== Drosophila melanogaster LP02775p (Dmel\CG16727) ==

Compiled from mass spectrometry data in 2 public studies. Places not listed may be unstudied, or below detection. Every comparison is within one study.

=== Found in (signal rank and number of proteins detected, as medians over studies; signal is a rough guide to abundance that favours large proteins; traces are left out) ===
• larva; rank 2600 of 5000 (1 study)
• prepupa; rank 3300 of 6900 (1 study)

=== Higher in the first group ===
• POLγ exonuclease-deficient mtDNA mutator vs tamas wild-type control [fat body of third instar Drosophila melanogaster larvae]: 8.3-fold (n=4)
• Lsp2 knockdown vs control [Drosophila melanogaster prepupae]: 1.9-fold (n=6)